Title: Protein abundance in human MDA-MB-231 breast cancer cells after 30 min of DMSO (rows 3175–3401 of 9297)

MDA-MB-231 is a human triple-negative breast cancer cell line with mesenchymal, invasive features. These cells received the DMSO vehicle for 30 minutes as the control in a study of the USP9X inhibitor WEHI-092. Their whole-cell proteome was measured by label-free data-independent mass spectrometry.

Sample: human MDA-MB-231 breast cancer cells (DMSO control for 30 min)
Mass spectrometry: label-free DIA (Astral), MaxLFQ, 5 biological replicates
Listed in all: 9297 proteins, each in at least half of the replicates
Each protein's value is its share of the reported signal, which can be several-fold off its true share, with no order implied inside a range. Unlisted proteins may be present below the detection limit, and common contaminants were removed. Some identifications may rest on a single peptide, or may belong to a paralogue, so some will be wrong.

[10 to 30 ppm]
ABCB6 ATP-binding cassette sub-family B member 6
ACOT13 Acyl-coenzyme A thioesterase 13
ADPGK ADP-dependent glucokinase
AHCTF1 Protein ELYS
AKT1 RAC-alpha serine/threonine-protein kinase
AKT1S1 Proline-rich AKT1 substrate 1
ALG9 Alpha-1,2-mannosyltransferase ALG9
ANAPC7 Anaphase-promoting complex subunit 7
ANO10 Anoctamin-10
ANO6 Anoctamin-6
APOL2 Apolipoprotein L2
ARHGAP5 Rho GTPase-activating protein 5
ASL Argininosuccinate lyase
ASMTL Probable bifunctional dTTP/UTP pyrophosphatase/methyltransferase protein
ATL2 Atlastin-2
ATP13A1 Endoplasmic reticulum transmembrane helix translocase
ATP2B4 Plasma membrane calcium-transporting ATPase 4
ATXN2 Ataxin-2
BAP1 Ubiquitin carboxyl-terminal hydrolase BAP1
BIN3 Bridging integrator 3
BLOC1S6 Biogenesis of lysosome-related organelles complex 1 subunit 6
BOD1 Biorientation of chromosomes in cell division protein 1
C19orf25 UPF0449 protein C19orf25
CALCOCO2 Calcium-binding and coiled-coil domain-containing protein 2
CC2D1A Coiled-coil and C2 domain-containing protein 1A
CCDC9B Coiled-coil domain-containing protein 9B
CCNY Cyclin-Y
CD2BP2 CD2 antigen cytoplasmic tail-binding protein 2
CD68 Macrosialin
CDC42BPA Serine/threonine-protein kinase MRCK alpha
CDK9 Cyclin-dependent kinase 9
CGAS Cyclic GMP-AMP synthase
CHAMP1 Chromosome alignment-maintaining phosphoprotein 1
CIP2A Protein CIP2A
COL6A1 Collagen alpha-1(VI) chain
COMMD5 COMM domain-containing protein 5
COX7A2L Cytochrome c oxidase subunit 7A2-like, mitochondrial
CPSF1 Cleavage and polyadenylation specificity factor subunit 1
DAP Death-associated protein 1
DBT Lipoamide acyltransferase component of branched-chain alpha-keto acid dehydrogenase complex, mitochondrial
DCAF13 DDB1- and CUL4-associated factor 13
DCAF7 DDB1- and CUL4-associated factor 7
DCBLD2 Discoidin, CUB and LCCL domain-containing protein 2
DHODH Dihydroorotate dehydrogenase (quinone), mitochondrial
DYSF Dysferlin
ECT2 Protein ECT2
EED Polycomb protein EED
EIF2D Eukaryotic translation initiation factor 2D
EIPR1 EARP and GARP complex-interacting protein 1
EMC8 ER membrane protein complex subunit 8
ERBIN Erbin
EVPL Envoplakin
EXOC3 Exocyst complex component 3
EXOC5 Exocyst complex component 5
EXOSC8 Exosome complex component RRP43
FAHD1 Oxaloacetate tautomerase FAHD1, mitochondrial
FAHD2A Oxaloacetate tautomerase FAHD2A, mitochondrial
FAM76B Protein FAM76B
FASTKD2 FAST kinase domain-containing protein 2, mitochondrial
FHOD1 FH1/FH2 domain-containing protein 1
FNTA Protein farnesyltransferase/geranylgeranyltransferase type-1 subunit alpha
FOXRED1 FAD-dependent oxidoreductase domain-containing protein 1
FRG1 Protein FRG1
GBP2 Guanylate-binding protein 2
GEMIN5 Gem-associated protein 5
GGCX Vitamin K-dependent gamma-carboxylase
GLG1 Golgi apparatus protein 1
GLMP Glycosylated lysosomal membrane protein
GMPPA Mannose-1-phosphate guanylyltransferase regulatory subunit alpha
GOLPH3L Golgi phosphoprotein 3-like
GOSR2 Golgi SNAP receptor complex member 2
GSDMD Gasdermin-D
HDHD3 Haloacid dehalogenase-like hydrolase domain-containing protein 3
HEXA Beta-hexosaminidase subunit alpha
HIGD2A HIG1 domain family member 2A, mitochondrial
HLA-DRA HLA class II histocompatibility antigen, DR alpha chain
HMGCL Hydroxymethylglutaryl-CoA lyase, mitochondrial
INIP SOSS complex subunit C
IPO8 Importin-8
IRF2BP1 Interferon regulatory factor 2-binding protein 1
KIF4A Chromosome-associated kinesin KIF4A
LARP7 La-related protein 7
LAS1L Ribosomal biogenesis protein LAS1L
LIMD1 LIM domain-containing protein 1
LIMK1 LIM domain kinase 1
LMBRD1 Lysosomal cobalamin transport escort protein LMBD1
LMF2 Lipase maturation factor 2
LPIN1 Phosphatidate phosphatase LPIN1
LRP1 Prolow-density lipoprotein receptor-related protein 1
MAD1L1 Mitotic spindle assembly checkpoint protein MAD1
MAP4K5 Mitogen-activated protein kinase kinase kinase kinase 5
MAP7D3 MAP7 domain-containing protein 3
MAPK3 Mitogen-activated protein kinase 3
MARCHF5 E3 ubiquitin-protein ligase MARCHF5
MBD2 Methyl-CpG-binding domain protein 2
MECP2 Methyl-CpG-binding protein 2
MECR Enoyl-[acyl-carrier-protein] reductase, mitochondrial
MIA2 Melanoma inhibitory activity protein 2
MLPH Melanophilin
MMGT1 ER membrane protein complex subunit 5
MORF4L2 Mortality factor 4-like protein 2
MPC2 Mitochondrial pyruvate carrier 2
MRFAP1 MORF4 family-associated protein 1
MRGBP MRG/MORF4L-binding protein
MRPL48 Large ribosomal subunit protein mL48
MRPL54 Large ribosomal subunit protein mL54
MRPS24 Small ribosomal subunit protein uS3m
MRPS9 Small ribosomal subunit protein uS9m
MSMO1 Methylsterol monooxygenase 1
MT-CO3 Cytochrome c oxidase subunit 3
MTHFD2 Bifunctional methylenetetrahydrofolate dehydrogenase/cyclohydrolase, mitochondrial
MTRR Methionine synthase reductase
MYO1E Unconventional myosin-Ie
NAA20 N-alpha-acetyltransferase 20
NAA25 N-alpha-acetyltransferase 25, NatB auxiliary subunit
NADSYN1 Glutamine-dependent NAD(+) synthetase
NBN Nibrin
NDUFA12 NADH dehydrogenase [ubiquinone] 1 alpha subcomplex subunit 12
NDUFB3 NADH dehydrogenase [ubiquinone] 1 beta subcomplex subunit 3
NEK7 Serine/threonine-protein kinase Nek7
NEK9 Serine/threonine-protein kinase Nek9
NOC4L Nucleolar complex protein 4 homolog
NOL11 Nucleolar protein 11
NPTN Neuroplastin
NR3C1 Glucocorticoid receptor
NSA2 Ribosome biogenesis protein NSA2 homolog
NUDT15 Nucleotide triphosphate diphosphatase NUDT15
OCRL Inositol polyphosphate 5-phosphatase OCRL
PAF1 RNA polymerase II-associated factor 1 homolog
PAIP2 Polyadenylate-binding protein-interacting protein 2
PAM16 Mitochondrial import inner membrane translocase subunit TIM16
PDCD2L Programmed cell death protein 2-like
PDE6D Retinal rod rhodopsin-sensitive cGMP 3',5'-cyclic phosphodiesterase subunit delta
PDRG1 p53 and DNA damage-regulated protein 1
PDZD11 PDZ domain-containing protein 11
PHF6 PHD finger protein 6
PITHD1 PITH domain-containing protein 1
PNO1 RNA-binding protein PNO1
POFUT2 GDP-fucose protein O-fucosyltransferase 2
POLD2 DNA polymerase delta subunit 2
POLR1A DNA-directed RNA polymerase I subunit RPA1
POLR1E DNA-directed RNA polymerase I subunit RPA49
POLR2E DNA-directed RNA polymerases I, II, and III subunit RPABC1
POLR2J DNA-directed RNA polymerase II subunit RPB11-a
POLR2L DNA-directed RNA polymerases I, II, and III subunit RPABC5
POLR3A DNA-directed RNA polymerase III subunit RPC1
PPAN Suppressor of SWI4 1 homolog
PPP4R2 Serine/threonine-protein phosphatase 4 regulatory subunit 2
PPP4R3A Serine/threonine-protein phosphatase 4 regulatory subunit 3A
PRMT3 Protein arginine N-methyltransferase 3
PSME4 Proteasome activator complex subunit 4
PUM2 Pumilio homolog 2
PURB Transcriptional regulator protein Pur-beta
PWP1 Periodic tryptophan protein 1 homolog
PWP2 Periodic tryptophan protein 2 homolog
PXK PX domain-containing protein kinase-like protein
PYM1 Partner of Y14 and mago
RB1 Retinoblastoma-associated protein
RBM27 RNA-binding protein 27
RBM28 RNA-binding protein 28
RBM5 RNA-binding protein 5
RIF1 Telomere-associated protein RIF1
RIGI Antiviral innate immune response receptor RIG-I
RMDN1 Regulator of microtubule dynamics protein 1
RNF20 E3 ubiquitin-protein ligase BRE1A
RNF25 E3 ubiquitin-protein ligase RNF25
RRP1B Ribosomal RNA processing protein 1 homolog B
RRP8 Ribosomal RNA-processing protein 8
RTF1 RNA polymerase-associated protein RTF1 homolog
SAAL1 Protein SAAL1
SAP30BP SAP30-binding protein
SCAF1 Splicing factor, arginine/serine-rich 19
SCARB1 Scavenger receptor class B member 1
SCD5 Stearoyl-CoA desaturase 5
SETD3 Actin-histidine N-methyltransferase
SH2D4A SH2 domain-containing protein 4A
SLAIN2 SLAIN motif-containing protein 2
SLC30A1 Proton-coupled zinc antiporter SLC30A1
SLC31A1 High affinity copper uptake protein 1
SLC35E1 Solute carrier family 35 member E1
SMARCC2 SWI/SNF complex subunit SMARCC2
SMG1 Serine/threonine-protein kinase SMG1
SMG9 Nonsense-mediated mRNA decay factor SMG9
SMN1 Survival motor neuron protein
SMPD4 Sphingomyelin phosphodiesterase 4
SNRNP27 U4/U6.U5 small nuclear ribonucleoprotein 27 kDa protein
SPAG7 Sperm-associated antigen 7
STAT6 Signal transducer and activator of transcription 6
STRN3 Striatin-3
SYNE2 Nesprin-2
SYVN1 E3 ubiquitin-protein ligase synoviolin
THOC1 THO complex subunit 1
TIMM29 Mitochondrial import inner membrane translocase subunit Tim29
TMEM192 Transmembrane protein 192
TMEM201 Transmembrane protein 201
TMEM41A Transmembrane protein 41A
TMUB1 Transmembrane and ubiquitin-like domain-containing protein 1
TMX4 Thioredoxin-related transmembrane protein 4
TNFAIP8 Tumor necrosis factor alpha-induced protein 8
TNFRSF10A Tumor necrosis factor receptor superfamily member 10A
TRADD Tumor necrosis factor receptor type 1-associated DEATH domain protein
TRIM26 Tripartite motif-containing protein 26
TRIM47 E3 ubiquitin-protein ligase TRIM47
TRIO Triple functional domain protein
TRIOBP TRIO and F-actin-binding protein
TRIP13 Pachytene checkpoint protein 2 homolog
TRIP4 Activating signal cointegrator 1
TRMT6 tRNA (adenine(58)-N(1))-methyltransferase non-catalytic subunit TRM6
TSFM Elongation factor Ts, mitochondrial
UBE4A Ubiquitin conjugation factor E4 A
UNC93B1 Protein unc-93 homolog B1
UQCC2 Ubiquinol-cytochrome c reductase complex assembly factor 2
USP24 Ubiquitin carboxyl-terminal hydrolase 24
VMA12 Vacuolar ATPase assembly protein VMA12
VPS16 Vacuolar protein sorting-associated protein 16 homolog
VPS26B Vacuolar protein sorting-associated protein 26B
VPS53 Vacuolar protein sorting-associated protein 53 homolog
WASHC4 WASH complex subunit 4
WASHC5 WASH complex subunit 5
WASL Actin nucleation-promoting factor WASL
WDR75 WD repeat-containing protein 75
WNK1 Serine/threonine-protein kinase WNK1
WRNIP1 ATPase WRNIP1
XAB2 Pre-mRNA-splicing factor SYF1
YIPF4 Protein YIPF4
ZC3HC1 Zinc finger C3HC-type protein 1
ZNF462 Zinc finger protein 462